== Xenopus tropicalis gfpt1 (glutamine--fructose-6-phosphate transaminase (isomerizing)) ==

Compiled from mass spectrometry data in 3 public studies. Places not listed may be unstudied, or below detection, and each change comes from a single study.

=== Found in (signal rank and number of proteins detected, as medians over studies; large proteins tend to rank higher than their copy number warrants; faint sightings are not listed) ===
embryo [rank 130 of 1900 (1 study)]
back skin [rank 870 of 2100 (1 study)]
toe tip with claw [rank 1400 of 2100 (1 study)]

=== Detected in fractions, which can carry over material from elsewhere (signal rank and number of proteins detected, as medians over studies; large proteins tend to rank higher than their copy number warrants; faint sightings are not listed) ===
skin, stratum corneum [rank 110 of 1200 (1 study)]

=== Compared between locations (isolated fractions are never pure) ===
clawless outer toe tips vs back skin [Xenopus tropicalis]: 6-fold lower (n=3)
clawed inner toe tips vs back skin [Xenopus tropicalis]: 3.2-fold lower (n=3)